## Protein changes after 24 h of putrescine starvation in Leishmania donovani ornithine decarboxylase-deletion promastigotes (rows 1–154 of 309)

Without ornithine decarboxylase, Leishmania donovani promastigotes cannot make putrescine and rely on it being supplied. Cells grown with putrescine were washed into putrescine-free medium, and after 24 h their proteome was compared with that of cells collected just before the switch.

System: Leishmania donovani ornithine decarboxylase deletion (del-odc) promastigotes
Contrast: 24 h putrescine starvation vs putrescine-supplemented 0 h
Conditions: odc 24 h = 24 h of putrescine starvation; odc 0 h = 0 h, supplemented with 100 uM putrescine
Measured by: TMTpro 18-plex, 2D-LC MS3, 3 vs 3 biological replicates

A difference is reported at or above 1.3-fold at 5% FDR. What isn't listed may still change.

Of 5908 proteins tested, 72 were higher and 237 lower in “odc 24 h” than in “odc 0 h”.

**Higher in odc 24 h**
Symbol	Protein	Fold	q
LDBPK_151300b	IQ calmodulin-binding motif family protein	9-fold	0.0004
LDBPK_231750	Ciliary basal body-associated, B9 family protein	5.4-fold	0.004
LDBPK_091170	Uncharacterized protein	4.4-fold	0.0005
LDBPK_352690	Uncharacterized protein	3.7-fold	0.003
LDBPK_091050	Chorein N-terminal domain-containing protein	3.6-fold	0.005
LDBPK_141570	Uncharacterized protein	3.2-fold	3e-05
LDBPK_061320	Pteridine transporter, putative	2.3-fold	0.0003
LDBPK_290640	ATP-binding cassette protein subfamily A, member 10, putative	2.3-fold	4e-05
LDBPK_261110	Uncharacterized protein	2.2-fold	0.005
LDBPK_280850	Putative dual-specificity protein phosphatase, putative	2-fold	0.007
LDBPK_190970	4-coumarate:coa ligase-like protein	1.9-fold	0.003
LDBPK_281250	Long-chain-fatty-acid-coA ligase protein,putative	1.9-fold	0.02
LDBPK_303160	S-adenosylmethionine decarboxylase proenzyme-like, putative	1.8-fold	0.006
LDBPK_301630	Ferric reductase, putative	1.8-fold	0.002
LDBPK_081220	Dimethylargininase	1.8-fold	0.0005
LDBPK_322120	Uncharacterized protein	1.8-fold	0.02
LDBPK_030490	Uncharacterized protein	1.8-fold	0.0006
LDBPK_311030	RRM domain-containing protein	1.7-fold	0.005
LDBPK_170650	Uncharacterized protein	1.7-fold	0.05
LDBPK_363340	Uncharacterized protein	1.7-fold	0.008
LDBPK_342230	Tr-type G domain-containing protein	1.7-fold	0.004
LDBPK_242320	Hypothetical predicted multi-pass transmembrane protein	1.6-fold	0.0005
LDBPK_282560	WW domain-containing protein	1.5-fold	0.01
LDBPK_210730	Metallo-beta-lactamase family-like protein	1.5-fold	0.005
LDBPK_180340	Uncharacterized protein	1.5-fold	0.008
LDBPK_111210	ATP-binding cassette protein subfamily A, member 2, putative	1.5-fold	0.02
LDBPK_171060	PDEase domain-containing protein	1.5-fold	0.002
LDBPK_333150	Uncharacterized protein	1.5-fold	0.02
LDBPK_363000	Uncharacterized protein	1.5-fold	0.007
LDBPK_210070	Uncharacterized protein	1.5-fold	0.004
LDBPK_271060	Protein phosphatase	1.5-fold	0.01
LDBPK_311550	Uncharacterized protein	1.5-fold	0.02
LDBPK_041030	COPI associated protein, putative	1.5-fold	0.02
LDBPK_131220	Uncharacterized protein	1.5-fold	0.01
LDBPK_170480	Uncharacterized protein	1.5-fold	0.004
LDBPK_120830	Puromycin-sensitive aminopeptidase-like protein	1.4-fold	0.009
LDBPK_352600	Cytochrome P450 reductase, putative	1.4-fold	0.0005
LDBPK_131040	AB hydrolase-1 domain-containing protein	1.4-fold	0.003
LDBPK_313060	NAD(+) diphosphatase	1.4-fold	0.01
LDBPK_010050	Propionyl-CoA carboxylase	1.4-fold	0.0005
LDBPK_340830	Serine/threonine-protein phosphatase	1.4-fold	0.01
LDBPK_362150	Uncharacterized protein	1.4-fold	0.05
LDBPK_211540	RING-type domain-containing protein	1.4-fold	0.04
LDBPK_010130	Uncharacterized protein	1.4-fold	0.004
LDBPK_250950	SLBP_RNA_bind domain-containing protein	1.4-fold	0.008
LDBPK_322770	Superoxide dismutase	1.4-fold	0.01
LDBPK_181330	C3H1-type domain-containing protein	1.4-fold	0.02
LDBPK_365700	DAO domain-containing protein	1.4-fold	0.003
LDBPK_250110	Uncharacterized protein	1.4-fold	0.004
LDBPK_292420	Enoyl-CoA hydratase/isomerase-like protein	1.4-fold	0.002
LDBPK_060910	Acyl-coenzyme a dehydrogenase, putative	1.4-fold	0.001
LDBPK_360920	Protein kinase, putative	1.4-fold	0.02
LDBPK_241420	Uncharacterized protein	1.4-fold	0.02
LDBPK_110660	Uncharacterized protein	1.4-fold	0.006
LDBPK_280240	Glycerol-3-phosphate dehydrogenase	1.4-fold	0.0008
LDBPK_201300	Uncharacterized protein	1.4-fold	0.001
LDBPK_282700	Acyl-CoA dehydrogenase, putative	1.4-fold	0.0008
LDBPK_141450	Inositol-3-phosphate synthase	1.4-fold	0.009
LDBPK_312230	ARM-like helical domain-containing protein	1.4-fold	0.001
LDBPK_343100	Uncharacterized protein	1.3-fold	0.02
LDBPK_161000	Protein kinase, putative	1.3-fold	0.03
LDBPK_251180	Knr4/Smi1-like domain-containing protein	1.3-fold	0.003
LDBPK_312100	Uncharacterized protein	1.3-fold	0.04
LDBPK_343170	Uncharacterized protein	1.3-fold	0.04
LDBPK_301680	CRAL-TRIO domain-containing protein	1.3-fold	0.004
LDBPK_260780	Glutathione peroxidase	1.3-fold	0.002
LDBPK_361150	Uncharacterized protein	1.3-fold	0.02
LDBPK_241780	Ubiquitin-conjugating enzyme e2, putative	1.3-fold	0.04
LDBPK_230390	Uncharacterized protein	1.3-fold	0.005
LDBPK_365470	Glycosyl hydrolase, putative	1.3-fold	0.005
LDBPK_362980	Phytochelatin synthase, putative	1.3-fold	0.001
LDBPK_312470	Zinc transporter-like protein	1.3-fold	0.03

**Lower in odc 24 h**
Symbol	Description	Fold	q
LDBPK_131290	Uncharacterized protein	7.1-fold	0.0003
LDBPK_331550	RRM domain-containing protein	3.9-fold	0.001
LDBPK_220100	Amino acid permease, putative	3-fold	0.0003
LDBPK_101440	Phosphate transporter	2.5-fold	0.002
LDBPK_241710	Fatty acyl-CoA reductase	2.5-fold	0.0003
LDBPK_313050	Squalene synthase	2.5-fold	0.0005
LDBPK_366560	Glucose transporter, lmgt1	2.3-fold	0.0003
LDBPK_282050	Zinc transporter, putative	2.3-fold	4e-05
LDBPK_010540	Long chain fatty acid CoA ligase, putative	2.3-fold	0.004
LDBPK_366520	Carboxypeptidase, putative	2.2-fold	0.008
LDBPK_080810	Uncharacterized protein	2.2-fold	0.0003
LDBPK_241110	Hypothetical predicted multipass transmembrane protein	2.1-fold	0.003
LDBPK_331200	DUF7497 domain-containing protein	2.1-fold	0.004
LDBPK_291610	Nodulin-like family protein	2.1-fold	0.009
LDBPK_351050	Cupin_5 domain-containing protein	2.1-fold	0.0003
LDBPK_140180	Carboxypeptidase, putative	2-fold	0.004
LDBPK_311850	Amino acid permease	2-fold	0.004
LDBPK_210850	Uncharacterized protein	2-fold	0.0003
LDBPK_331170	Uncharacterized protein	1.9-fold	0.005
LDBPK_251130	MGT2 magnesium transporter	1.9-fold	0.0003
LDBPK_070740	Uncharacterized protein	1.9-fold	0.009
LDBPK_280170	Phopshatase, putative	1.9-fold	0.001
LDBPK_020710	Peptidyl-dipeptidase, putative	1.9-fold	0.0003
LDBPK_170990	META domain-containing protein	1.9-fold	0.008
LDBPK_280980	Ribonucleoside-diphosphate reductase	1.9-fold	0.0003
LDBPK_040070	DNA topoisomerase type IB small subunit	1.8-fold	0.02
LDBPK_010520	Fatty acyl CoA synthetase 2, putative	1.8-fold	0.008
LDBPK_251300	Uncharacterized protein	1.8-fold	0.002
LDBPK_262590	Uncharacterized protein	1.8-fold	0.0006
LDBPK_070910	Flavoprotein subunit-like protein	1.8-fold	0.001
LDBPK_140470	Cystathionine beta-lyase-like protein	1.8-fold	0.0005
LDBPK_290580	Exonuclease domain-containing protein	1.8-fold	0.001
LDBPK_350840	Aspartate aminotransferase, putative	1.8-fold	0.0003
LDBPK_361190	Uncharacterized protein	1.8-fold	0.0003
LDBPK_310010	5-methyltetrahydropteroyltriglutamate--homocysteine S-methyltransferase	1.8-fold	0.0004
LDBPK_044360	2-Hacid_dh_C domain-containing protein	1.7-fold	0.0003
LDBPK_120820	RING-type domain-containing protein	1.7-fold	0.01
LDBPK_354620	SET domain family protein	1.7-fold	0.0003
LDBPK_231010	Uncharacterized protein	1.7-fold	0.009
LDBPK_201670	Uncharacterized protein	1.7-fold	0.0003
LDBPK_363550	60S ribosomal protein L29	1.7-fold	0.003
LDBPK_342920	CCHC-type domain-containing protein	1.7-fold	0.03
LDBPK_302230	DUF155 domain-containing protein	1.7-fold	0.002
LDBPK_200490	Ribosomal RNA-processing protein 8	1.7-fold	0.0007
LDBPK_040750	60S ribosomal protein L10, putative	1.7-fold	0.005
LDBPK_071020	Splicing factor ptsr1-like protein	1.6-fold	0.004
LDBPK_241840	Inhibitor of cysteine peptidase	1.6-fold	0.0007
LDBPK_367290	Delta8 fatty acid desaturase-like protein	1.6-fold	0.008
LDBPK_030240	Ribosomal protein L38, putative	1.6-fold	0.0003
LDBPK_230190	Uncharacterized protein	1.6-fold	0.0003
LDBPK_312130	Uncharacterized protein	1.6-fold	0.02
LDBPK_342390	Uncharacterized protein	1.6-fold	0.004
LDBPK_041020	rRNA biogenesis protein RRP36	1.6-fold	0.04
LDBPK_353730	Ribulose-phosphate 3-epimerase, putative	1.6-fold	0.0007
LDBPK_292560	Heat shock protein 20, putative	1.6-fold	0.0003
LDBPK_350600	60S ribosomal protein L18a	1.6-fold	0.0003
LDBPK_353810	60S ribosomal protein L27A/L29, putative	1.6-fold	0.0007
LDBPK_332400	Uncharacterized protein	1.6-fold	0.006
LDBPK_212190	60S ribosomal protein L37a	1.6-fold	0.001
LDBPK_342900	Uncharacterized protein	1.6-fold	0.002
LDBPK_290290	D-lactate dehydrogenase-like protein	1.6-fold	0.002
LDBPK_171540	Uncharacterized protein	1.6-fold	0.004
LDBPK_060300	MYND finger domain-like protein	1.6-fold	0.005
LDBPK_030390	MFS transporter, putative	1.6-fold	0.004
LDBPK_351900	60S Ribosomal protein L36, putative	1.6-fold	0.0003
LDBPK_242140	60S ribosomal protein L26, putative	1.6-fold	0.0003
LDBPK_323140	ATP binding protein-like protein	1.6-fold	0.0003
LDBPK_361900	Ras-like small GTPases, putative	1.6-fold	0.004
LDBPK_230640	Uncharacterized protein	1.6-fold	0.05
LDBPK_324130	H/ACA ribonucleoprotein complex subunit	1.6-fold	0.03
LDBPK_220630	Protein kinase, putative	1.6-fold	0.005
LDBPK_260160	60S ribosomal protein L7, putative	1.6-fold	0.0008
LDBPK_072480	60S acidic ribosomal protein P0	1.6-fold	0.0003
LDBPK_101010	Uncharacterized protein	1.6-fold	0.007
LDBPK_150060	MIF4G domain-containing protein	1.6-fold	0.001
LDBPK_131410	60S ribosomal protein L44, putative	1.6-fold	0.0008
LDBPK_365720	Uncharacterized protein	1.6-fold	0.008
LDBPK_211450	Thymidine kinase	1.6-fold	0.0004
LDBPK_322000	Uncharacterized protein	1.6-fold	0.01
LDBPK_322830	60S ribosomal protein L27	1.6-fold	0.0003
LDBPK_362490	Tyrosine aminotransferase	1.6-fold	0.0008
LDBPK_060420	Uncharacterized protein	1.6-fold	0.01

Several proteins rise, including a ciliary basal-body B9 family protein, an IQ calmodulin-binding protein and a protein annotated as S-adenosylmethionine decarboxylase proenzyme-like, the regulatory partner of the polyamine-synthesis enzyme in trypanosomatids. Nutrient transporters for amino acids, phosphate, zinc and glucose, and lipid-synthesis enzymes such as squalene synthase and fatty acyl-CoA reductase, decrease. Because the starved cells were also washed and placed in fresh medium, some changes may reflect time in new culture as well as polyamine loss.